== Protein content of zebrafish PAC2 embryonic cells four days after seeding (rows 1–304 of 6391) ==

PAC2, a cell line established from zebrafish embryos, was grown in L-15 medium with 5% fetal calf serum and lysed four days after seeding, in early exponential growth. The tryptic digest was first passed over an Fe3+-NTA resin to capture phosphopeptides, and the unbound non-phosphorylated peptides were then analysed by label-free data-independent acquisition mass spectrometry. This fraction largely represents the whole proteome, though peptides carrying phosphate groups are depleted.

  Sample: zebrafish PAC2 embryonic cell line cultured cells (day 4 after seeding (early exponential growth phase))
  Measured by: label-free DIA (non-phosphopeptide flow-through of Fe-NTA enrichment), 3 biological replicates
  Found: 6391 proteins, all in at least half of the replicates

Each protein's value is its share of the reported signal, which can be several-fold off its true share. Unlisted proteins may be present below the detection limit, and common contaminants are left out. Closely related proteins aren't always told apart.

actbb (Actin, cytoplasmic 2) [Q7ZVF9]: 1.8%; actc1a (Actin alpha cardiac muscle 1a) [Q6IQR3]: 1.5%; nme2b.1 (Nucleoside diphosphate kinase) [Q9IAD3]: 1.4%; eef1a (Elongation factor 1-alpha) [Q92005]: 1.3%; R4GE15 (Histone H2B): 1.2%; ppiaa (Peptidyl-prolyl cis-trans isomerase) [Q6TNR5]: 1.1%; tubb4b (Tubulin beta chain) [Q6P5M9]: 1%; fabp3 (Fatty acid-binding protein 3, muscle and heart) [Q8UVG7]: 0.84%; eef1g (Elongation factor 1-gamma) [Q6PE25]: 0.81%; slc25a5 (ADP/ATP translocase) [Q8JHI0]: 0.8%; hspa1b (Heat shock cognate 71 kDa protein) [A0A8M1NE33]: 0.76%; hspa8 (Heat shock cognate 71 kDa protein) [Q6NYR4]: 0.71%; A0A8M6Z1M4: 0.7%.
A0A8M6Z292: 0.67%; krt8 (Keratin, type II cytoskeletal 8) [Q6NWF6]: 0.62%; tuba7l (Tubulin alpha chain) [Q6GQM1]: 0.59%; ppiab (Peptidyl-prolyl cis-trans isomerase) [Q6PC53]: 0.54%; ckba (creatine kinase) [Q08BV6]: 0.52%; eef1a2 (Elongation factor 1-alpha) [Q6DHT2]: 0.51%; rps27a (Ubiquitin-ribosomal protein eS31 fusion protein) [Q7SXA3]: 0.46%; hspa5 (Endoplasmic reticulum chaperone BIP) [Q7SZD3]: 0.41%; A0A8M9PWT6: 0.39%; eef2b (Elongation factor 2b) [Q6P3J5]: 0.38%; mdh2 (Malate dehydrogenase) [Q7T334]: 0.37%; hsp90aa1.2 (Heat shock protein 90, alpha (cytosolic), class A member 1, Tandem duplicate 2) [Q5RG12]: 0.36%; aldoaa (Fructose-bisphosphate aldolase) [Q803Q7]: 0.35%.
tubb1 (Tubulin beta chain) [E7FC32]: 0.35%; p4hb (Protein disulfide-isomerase) [A0A0R4IPV5]: 0.35%; tubb2b (Tubulin beta chain) [A0A8M1N7Z8]: 0.34%; ahcy (adenosylhomocysteinase) [Q803T5]: 0.34%; rpl22 (Large ribosomal subunit protein eL22) [Q32Q51]: 0.34%; myh10 (Myosin, heavy chain 10, non-muscle) [F1R3G4]: 0.33%; mdh1aa (Malate dehydrogenase) [A0A8M1P861]: 0.32%; lgals2a (Galectin) [Q6IQI2]: 0.32%; atp5f1b (ATP synthase subunit beta) [A8WGC6]: 0.31%; eno1a (phosphopyruvate hydratase) [Q6IQP5]: 0.3%; psat1 (Phosphoserine aminotransferase) [Q803I7]: 0.29%; cfl1 (Cofilin-1) [Q6TH32]: 0.27%; rplp0 (Large ribosomal subunit protein uL10) [Q9PV90]: 0.27%.
got2b (Aspartate aminotransferase) [Q7ZWF5]: 0.26%; cirbpb (Cold inducible RNA binding protein b isoform 1) [A0A8M1N8U3]: 0.26%; pdia3 (Protein disulfide-isomerase) [A0A8M1NXI0]: 0.26%; wu:fj33a08 (Tubulin beta chain) [Q6PE34]: 0.25%; atp5fa1 (ATP synthase subunit alpha) [Q08BA1]: 0.25%; prdx1 (Peroxiredoxin-1) [A2AWE1]: 0.25%; tuba5 (Tubulin alpha chain) [Q6NWI0]: 0.24%; gnb2l1 (Small ribosomal subunit protein RACK1) [O42248]: 0.24%; prdx3 (Thioredoxin-dependent peroxide reductase, mitochondrial) [Q5BJB9]: 0.23%; cap1 (Adenylyl cyclase-associated protein) [Q6YBS2]: 0.22%; pkma (Pyruvate kinase) [A0A0R4IGP6]: 0.22%; rpl7a (60S ribosomal protein L7a) [Q6PBZ1]: 0.21%; ppib (Peptidyl-prolyl cis-trans isomerase) [Q6PBW4]: 0.2%.
ahnak (AHNAK nucleoprotein) [F1QZ50]: 0.2%; A0A8M1QUS6: 0.2%; ddx39aa (RNA helicase) [A2AWA1]: 0.2%; tagln (Transgelin) [Q0P4B4]: 0.2%; pdlim1 (PDZ and LIM domain 1 (Elfin)) [Q567X7]: 0.2%; rpl7 (Large ribosomal subunit protein uL30) [Q6Q417]: 0.2%; got1 (Aspartate aminotransferase) [Q7ZUW8]: 0.19%; ran (GTP-binding nuclear protein Ran) [P79735]: 0.19%; rpsa (Small ribosomal subunit protein uS2) [Q803F6]: 0.19%; eef1a1l2 (Elongation factor 1-alpha) [Q4KMK1]: 0.19%; c1qbp (Complement component 1 Q subcomponent-binding protein, mitochondrial) [F1R3F7]: 0.19%; cbr1l (carbonyl reductase (NADPH)) [Q9DF44]: 0.18%; hsp90ab1 (Heat shock protein HSP 90-beta) [O57521]: 0.18%.
ckmb (creatine kinase) [A8E5L0]: 0.18%; flncb (Filamin C, gamma b (actin-binding protein 280)) [A0A8M9PHR9]: 0.17%; tktb (transketolase) [Q6PHI8]: 0.17%; rps2 (Small ribosomal subunit protein uS5) [Q6NWC3]: 0.17%; hspa9 (Stress-70 protein, mitochondrial) [Q5XJ12]: 0.17%; anxa1a (Annexin) [Q804H2]: 0.17%; rpl31 (Large ribosomal subunit protein eL31) [Q24JV3]: 0.17%; krt18 (Keratin, type I cytoskeletal 18) [Q7ZTS4]: 0.17%; rps3 (DNA-(apurinic or apyrimidinic site) lyase) [Q7ZVD9]: 0.16%; rps6 (40S ribosomal protein S6) [Q6DHL6]: 0.16%; anxa2a (Annexin) [Q804G9]: 0.16%; ncl (Nucleolin) [B8JLQ3]: 0.16%; myl9b (Myosin regulatory light polypeptide 9b) [Q6NVA6]: 0.16%.
rplp1 (Large ribosomal subunit protein P1) [Q6P5K5]: 0.16%; lypla2 (palmitoyl-protein hydrolase) [Q6PBW8]: 0.16%; prdx6 (Peroxiredoxin-6) [Q6PBK9]: 0.16%; MLC3SM (Myosin light chain alkali, smooth-muscle isoform) [Q6TNS5]: 0.16%; rpl11 (Large ribosomal subunit protein uL5) [Q6IQI6]: 0.15%; rps16 (Small ribosomal subunit protein uS9) [Q1LWH1]: 0.15%; ckbb (creatine kinase) [Q8AY63]: 0.15%; phb (Prohibitin) [Q7T1D8]: 0.15%; A0A8M2B3U1: 0.14%; vcp (Transitional endoplasmic reticulum ATPase) [Q7ZU99]: 0.14%; h2ax (Histone H2AX) [Q7ZUY3]: 0.14%; eef1a1b (Elongation factor 1-alpha) [Q568F0]: 0.14%; vdac2 (Non-selective voltage-gated ion channel VDAC2) [Q8AWD0]: 0.14%.
rps13 (Small ribosomal subunit protein uS15) [Q6IMW6]: 0.14%; prdx5 (Peroxiredoxin-5) [Q502C8]: 0.14%; rps7 (Small ribosomal subunit protein eS7) [P62084]: 0.13%; phb2b (Prohibitin) [F1R9C6]: 0.13%; prdx2 (Peroxiredoxin-1) [Q6DGJ6]: 0.13%; pcna (Proliferating cell nuclear antigen) [Q9PTP1]: 0.13%; hnrnpabb (Heterogeneous nuclear ribonucleoprotein A/B) [Q6NYA1]: 0.13%; gdi2 (Rab GDP dissociation inhibitor) [Q7ZVL9]: 0.13%; ldhba (L-lactate dehydrogenase B-A chain) [Q9PVK4]: 0.13%; mvp (Major vault protein) [Q6P3L0]: 0.13%; cct8 (T-complex protein 1 subunit theta) [Q7ZU96]: 0.13%; rab7a (RAB7, member RAS oncogene family) [Q7T2C6]: 0.12%; lmnb1 (Lamin B1) [F1QHC4]: 0.12%.
LOC100151335 (PI-PLC X domain-containing protein 1 isoform X1) [A0A8M9PXW8]: 0.12%; khdrbs1a (KH domain-containing, RNA-binding, signal transduction-associated protein 1) [A2CE73]: 0.12%; idh1 (Isocitrate dehydrogenase [NADP]) [A0A8M2BF40]: 0.12%; rps4x (Small ribosomal subunit protein eS4) [Q642H9]: 0.12%; kpnb1 (Importin subunit beta-1) [A0A0R4IMZ8]: 0.12%; hspd1 (60 kDa heat shock protein, mitochondrial) [Q803B0]: 0.12%; capn2a (calpain-2) [Q5BLH5]: 0.12%; rpn2 (Dolichyl-diphosphooligosaccharide--protein glycosyltransferase subunit 2) [Q7ZV07]: 0.12%; nars1 (Asparagine--tRNA ligase, cytoplasmic) [A0A8N7TDX3]: 0.12%; cand1 (Cullin-associated NEDD8-dissociated protein 1) [Q802V5]: 0.12%; rpl18a (Large ribosomal subunit protein eL20) [Q7ZWJ4]: 0.12%; pabpc1a (Polyadenylate-binding protein 1A) [F1QB54]: 0.11%; eif4a2 (RNA helicase) [F1R166]: 0.11%.
ywhag1 (14-3-3 protein gamma-1) [Q6PC29]: 0.11%; pgd (6-phosphogluconate dehydrogenase, decarboxylating) [F1Q883]: 0.11%; rpl23 (Large ribosomal subunit protein uL14) [Q6PC14]: 0.11%; rpl9 (Large ribosomal subunit protein uL6) [Q5BKV9]: 0.11%; ndufa8 (NADH dehydrogenase [ubiquinone] 1 alpha subcomplex subunit 8) [Q6PC22]: 0.11%; hnrnpaba (Heterogeneous nuclear ribonucleoprotein A/B) [A0A8M2BHF1]: 0.11%; rps15a (Small ribosomal subunit protein uS8) [Q6Q420]: 0.11%; tuba8l3 (Tubulin alpha chain) [Q6DC49]: 0.11%; pdia6 (Protein disulfide-isomerase A6) [Q803F3]: 0.11%; hprt1 (Hypoxanthine phosphoribosyltransferase) [Q7ZV49]: 0.11%; uba1 (E1 ubiquitin-activating enzyme) [A0A8M2B975]: 0.11%; kars1 (Lysine--tRNA ligase) [A0A0R4IC11]: 0.11%; cltcb (Clathrin heavy chain) [A0A8M2B3R2]: 0.11%.
iars1 (Isoleucine--tRNA ligase, cytoplasmic) [A0A8N7UZX0]: 0.11%; tagln2 (Transgelin) [Q6TGT5]: 0.11%; myh9a (Myosin-9) [A0A8M2BCY6]: 0.11%; taldo1 (Transaldolase) [Q6P6Y0]: 0.1%; lmna (Lamin A) [B3DKC5]: 0.1%; cpne1 (Copine-3) [F1QNY5]: 0.1%; nnt (NAD(P) transhydrogenase, mitochondrial) [Q6NYQ7]: 0.1%; ENSBTAP00000000673: 0.1%; actr2b (Actin-related protein 2-B) [Q56A35]: 0.099%; zgc:162944 (Uncharacterized protein LOC569993) [B0UYN4]: 0.099%; gmps (GMP synthase [glutamine-hydrolyzing]) [B8JLW8]: 0.098%; hnrnpa0l (Heterogeneous nuclear ribonucleoprotein A0,-like) [Q7ZU48]: 0.098%; ppp1r9alb (Neurabin-1) [F1Q6G4]: 0.097%.
rpl28 (Large ribosomal subunit protein eL28) [F1QFV6]: 0.097%; pgk1 (Phosphoglycerate kinase) [Q7ZV29]: 0.097%; hnrnpm (Heterogeneous nuclear ribonucleoprotein M) [E9QEE4]: 0.097%; pfn2a (Profilin) [Q7ZVJ0]: 0.097%; faub (FAU ubiquitin-like and ribosomal protein S30 fusion b) [F1RA98]: 0.096%; ube2l3b (E2 ubiquitin-conjugating enzyme) [A2BIR3]: 0.095%; kctd12.2 (Potassium channel tetramerisation domain-containing 12.2) [Q561T3]: 0.095%; pabpc1b (Polyadenylate-binding protein) [Q6P3L1]: 0.093%; cirbpa (Cold-inducible RNA-binding protein A) [Q566W6]: 0.093%; fbxo2 (F-box only protein 2) [B0BLX4]: 0.093%; rps9 (Small ribosomal subunit protein uS4) [Q6P5M3]: 0.093%; pls3 (Plastin-3) [Q6DG81]: 0.091%; tardbpa (TAR DNA-binding protein 43) [Q803N5]: 0.09%.
txnl1 (Thioredoxin-like 1) [F6NTA0]: 0.09%; sars1 (Serine--tRNA ligase, cytoplasmic) [Q6DRC0]: 0.089%; psmb2 (Proteasome subunit beta) [Q6DHI9]: 0.089%; serpinh1a (Serpin H1) [A8WFU6]: 0.089%; A0A8M9Q0K9: 0.088%; A0A8M6YVR9: 0.088%; setb (SET nuclear proto-oncogene b isoform X1) [A0A8M2B801]: 0.087%; ruvbl2 (RuvB-like 2) [P83571]: 0.087%; farsa (Phenylalanine--tRNA ligase alpha subunit) [Q1JPX3]: 0.087%; rps18 (Small ribosomal subunit protein uS13) [Q8JGS9]: 0.086%; rps8 (Small ribosomal subunit protein eS8) [P62247]: 0.086%; myl9a (Myosin, light chain 9a, regulatory) [F1QYK9]: 0.086%; rpl24 (Large ribosomal subunit protein eL24) [Q8JGR4]: 0.085%.
ssb (Lupus La protein) [Q7ZTI0]: 0.085%; idh2 (Isocitrate dehydrogenase [NADP]) [Q7ZUP6]: 0.085%; gapdh-2 (Glyceraldehyde-3-phosphate dehydrogenase 2) [Q5MJ86]: 0.085%; tpi1b (Triosephosphate isomerase B) [Q90XG0]: 0.084%; gdi1 (Rab GDP dissociation inhibitor) [A2AR68]: 0.084%; rpe65b (All-trans-retinyl ester 13-cis isomerohydrolase) [A9C3R9]: 0.084%; ola1 (Obg-like ATPase 1) [Q7ZU42]: 0.084%; mettl26 (Methyltransferase-like 26) [Q7ZVJ8]: 0.083%; rpl4 (Ribosomal protein L4) [Q7ZW95]: 0.083%; A0A8M6Z8T4: 0.082%; ENSBTAP00000006167: 0.082%; fscn1a (Fascin) [Q08C47]: 0.082%; naca (Nascent polypeptide-associated complex subunit alpha) [Q8JIU7]: 0.082%.
tubb5 (Tubulin beta chain) [Q6NW90]: 0.082%; wdr1 (WD repeat domain 1) [Q7ZVQ3]: 0.082%; srsf1a (Serine/arginine-rich splicing factor 1A) [Q7SXP4]: 0.081%; esyt1b (Extended synaptotagmin-1 isoform X1) [A0A8N7T8M6]: 0.081%; caprin1b (Caprin-1b isoform X2) [A0A8M9P113]: 0.081%; atp6v1aa (H(+)-transporting two-sector ATPase) [Q7SY46]: 0.08%; tcp1 (T-complex protein 1 subunit alpha) [Q9W792]: 0.08%; ddx3xa (RNA helicase) [A0A8M9PS93]: 0.08%; gpd2 (Glycerol-3-phosphate dehydrogenase, mitochondrial) [F1Q555]: 0.08%; rpl6 (Large ribosomal subunit protein eL6) [Q567N5]: 0.079%; rpl14 (Large ribosomal subunit protein eL14) [Q6DRN7]: 0.079%; niban2b (Niban apoptosis regulator 2b) [F1R7A2]: 0.079%; rpl13a (Large ribosomal subunit protein uL13) [Q7ZUR9]: 0.078%.
psma5 (Proteasome subunit alpha type) [Q6TGV6]: 0.078%; icn (Protein S100) [Q6XG62]: 0.078%; hnrnpa0b (Heterogeneous nuclear ribonucleoprotein A0) [Q6NYW8]: 0.078%; ruvbl1 (RuvB-like 1) [Q8AWW7]: 0.078%; mark3b (MAP/microtubule affinity-regulating kinase 3) [A0A8M3ALR5]: 0.077%; fasn (Fatty acid synthase) [E7F5V3]: 0.077%; etf1b (Eukaryotic peptide chain release factor subunit 1) [Q803E5]: 0.077%; hadhb (Trifunctional enzyme subunit beta, mitochondrial) [Q7ZTH6]: 0.077%; hars (Histidine--tRNA ligase) [E9QI36]: 0.076%; cct4 (T-complex protein 1 subunit delta) [Q6PH46]: 0.076%; ppp2r1ba (Protein phosphatase 2, regulatory subunit A, beta a) [A5PMV7]: 0.076%; slc25a12 (Calcium-binding mitochondrial carrier protein Aralar1) [Q6PFM3]: 0.075%; psma4 (Proteasome subunit alpha type) [Q7ZV77]: 0.075%.
myo1g (Myosin IG) [A0A286YBP3]: 0.074%; rpl27 (Large ribosomal subunit protein eL27) [Q7ZV82]: 0.074%; calm1a (Calmodulin) [Q6PI52]: 0.074%; cs (Citrate synthase, mitochondrial) [Q7ZVY5]: 0.073%; prdx4 (thioredoxin-dependent peroxiredoxin) [A3KP44]: 0.073%; rpl5b (Large ribosomal subunit protein uL18) [Q6IQB1]: 0.072%; rps28 (Small ribosomal subunit protein eS28) [Q6PBK3]: 0.072%; sfpq (Splicing factor proline/glutamine rich (Polypyrimidine tract binding protein associated)) [Q6NUU2]: 0.072%; rpl35a (Large ribosomal subunit protein eL33) [Q6DGM0]: 0.071%; atp1a1a.1 (Sodium/potassium-transporting ATPase subunit alpha) [Q9DGL6]: 0.071%; rpl19 (Large ribosomal subunit protein eL19) [Q6P5L3]: 0.071%; snrpd3l (Small nuclear ribonucleoprotein Sm D3) [Q7ZVB5]: 0.071%; rpl27a (Large ribosomal subunit protein uL15) [Q6P2M0]: 0.071%.
gsna (Gelsolin) [F1QUM3]: 0.07%; npepps (Aminopeptidase) [A0A8M1NSE3]: 0.07%; mars1 (Methionine--tRNA ligase, cytoplasmic) [Q6TEM5]: 0.07%; rfc3 (Replication factor C subunit 3) [Q8AW06]: 0.07%; phgdh (D-3-phosphoglycerate dehydrogenase) [F1QEY8]: 0.069%; sdcbp2 (Sdcbp protein) [Q803J6]: 0.069%; vdac3 (Non-selective voltage-gated ion channel VDAC3) [A0A8M2BEA1]: 0.069%; hypk (Huntingtin-interacting protein K) [B1WB51]: 0.069%, found in 2 of 3; rps10 (Ribosomal protein S10) [Q7T1J9]: 0.069%; slc25a11 (Mitochondrial 2-oxoglutarate/malate carrier protein) [Q6IQ89]: 0.068%; hsp90b1 (Endoplasmin) [Q7T3L3]: 0.068%; aco2 (Aconitate hydratase, mitochondrial) [Q6PEI6]: 0.068%; comtb (Catechol O-methyltransferase B) [A4IG53]: 0.068%.
histh1l1 (Histone H1) [Q568D0]: 0.068%; A0A8M9QFN8: 0.068%; tubb6 (Tubulin beta chain) [A0A0R4IXC8]: 0.068%; eif6 (Eukaryotic translation initiation factor 6) [Q6ZM19]: 0.067%; cst14b.1 (Cystatin-B) [A0A2R8QDV2]: 0.067%; psmb1 (Proteasome subunit beta type-1) [Q6DRF3]: 0.066%; golga2 (Golgin subfamily A member 2) [A1IH00]: 0.065%; myo1d (Unconventional myosin-Id) [E7F9L8]: 0.065%; slit3 (Slit homolog 3 (Drosophila)) [F1RCV3]: 0.065%; hmgb2b (High mobility group protein B2) [Q66IB6]: 0.065%; A0A8M6YZ65: 0.065%; aldoca (Fructose-bisphosphate aldolase) [F1QC70]: 0.065%; anxa4 (Annexin) [Q804G7]: 0.065%.
msna (Moesin a) [Q66I42]: 0.065%; pccb (Propionyl-CoA carboxylase beta chain, mitochondrial) [B0V0X1]: 0.065%; cltca (Clathrin heavy chain) [A0A286YAZ4]: 0.064%; A0A8M9PDT5: 0.064%; gpia (Glucose-6-phosphate isomerase) [Q8QFU2]: 0.064%; gsr (Glutathione reductase) [A0A8M6Z2M1]: 0.064%; cndp2 (Cytosolic non-specific dipeptidase) [A3KQX1]: 0.064%; nsfl1c (NSFL1 cofactor p47) [A0A8M3AV68]: 0.063%; aldoab (Fructose-bisphosphate aldolase) [Q6P043]: 0.063%; rplp2b (Large ribosomal subunit protein P2) [A7E2K4]: 0.063%; rab11bb (small monomeric GTPase) [Q6DGU2]: 0.062%; abhd14b (Putative protein-lysine deacylase ABHD14B) [Q7T387]: 0.062%; tpi1a (Triosephosphate isomerase A) [Q1MTI4]: 0.062%.
nap1l1 (Nucleosome assembly protein 1-like 1 isoform X1) [A0A8M2BJ06]: 0.062%; adh8a (Alcohol dehydrogenase 8a) [Q6P0S5]: 0.062%; esyt1a (Extended synaptotagmin-1 isoform X1) [A0A8N7T801]: 0.062%; ddx5 (RNA helicase) [F1Q5L6]: 0.062%; pgam1a (Phosphoglycerate mutase) [Q7SZR4]: 0.062%; ywhaba (14-3-3 protein beta/alpha-A) [Q5PRD0]: 0.062%; ndst1b (Bifunctional heparan sulfate N-deacetylase/N-sulfotransferase 1) [A0A0R4IR84]: 0.062%; pcca (Propionyl-CoA carboxylase alpha chain, mitochondrial) [Q6DGE2]: 0.062%; fkbp9 (peptidylprolyl isomerase) [Q6DBZ1]: 0.062%; actn4 (Actinin, alpha 4) [H9GX78]: 0.062%; A0A8M2B7D4: 0.061%; ENSBTAP00000050256: 0.061%; eef1da (Eukaryotic Translation Elongation factor 1 delta A (guanine nucleotide exchange protein)) [A0A0R4IA30]: 0.061%.
copa (Coatomer subunit alpha) [Q6DRK5]: 0.061%; hyou1 (Hypoxia up-regulated protein 1) [Q7ZUW2]: 0.061%; atp2a2b (Calcium-transporting ATPase) [A0A0R4IQS8]: 0.061%; rpl18 (Ribosomal protein L18) [Q6DGL0]: 0.061%; tbcb (Tbcb protein) [Q803K6]: 0.06%; psmc2 (26S proteasome regulatory subunit 7) [Q7T3B1]: 0.06%; cyb5r1 (NADH-cytochrome b5 reductase) [Q7ZVF8]: 0.06%; arpc4 (Actin-related protein 2/3 complex subunit 4) [Q6NZZ2]: 0.06%; cthrc1a (Collagen triple helix repeat containing 1a) [Q6AXL0]: 0.059%; tial1 (Nucleolysin TIAR) [E9QJJ0]: 0.059%; cst14a.2 (Cystatin-B) [A7MCL7]: 0.059%; fubp1 (Far upstream element-binding protein 1 isoform X6) [A0A8M3ANN4]: 0.059%; atp5mf (ATP synthase membrane subunit f) [F6P873]: 0.059%.
stip1 (Stress-induced-phosphoprotein 1) [Q5RKM3]: 0.059%; eif4a3 (Eukaryotic initiation factor 4A-III) [Q7ZVA6]: 0.059%; psmd14 (26S proteasome non-ATPase regulatory subunit 14) [A3KNN5]: 0.059%; rps26 (40S ribosomal protein S26) [Q6P6E2]: 0.058%; vclb (Vinculin) [A0A0S2I7K2]: 0.058%; pdhb (Pyruvate dehydrogenase E1 component subunit beta) [Q7T368]: 0.058%; hspe1 (10 kDa heat shock protein, mitochondrial) [F6NVJ1]: 0.057%; aldocb (Fructose-bisphosphate aldolase C-B) [Q8JH70]: 0.057%; me2 (Malic enzyme) [A5PN55]: 0.057%; anp32e (Acidic leucine-rich nuclear phosphoprotein 32 family member E) [Q6NUW5]: 0.057%; A0A8M9PD25: 0.057%; rps27l (40S ribosomal protein S27) [Q24JV7]: 0.057%; znf1007 (Uncharacterized protein znf1007 isoform X1) [A0A8M1QKP2]: 0.057%.
stom (Stomatin) [A0A0R4IGK4]: 0.057%; aclya (ATP-citrate synthase) [Q6DG67]: 0.057%; A0A8M6Z9Q6: 0.057%; yars1 (Tyrosine--tRNA ligase, cytoplasmic) [Q6TGS6]: 0.056%; ddx6 (RNA helicase) [E7FD91]: 0.056%.

Actins, tubulins, elongation factors, chaperones of the HSP70 and HSP90 families and nucleoside diphosphate kinase lead the list, a profile typical of dividing cultured cells. Muscle-type fatty acid-binding protein and creatine kinase B are also among the most abundant proteins. The cardiac alpha-actin entry probably draws partly on peptides shared with cytoplasmic actins. The high rank of muscle-type and keratin 8 proteins, with no fibroblast marker among the leaders, suggests the culture is not purely fibroblast-like.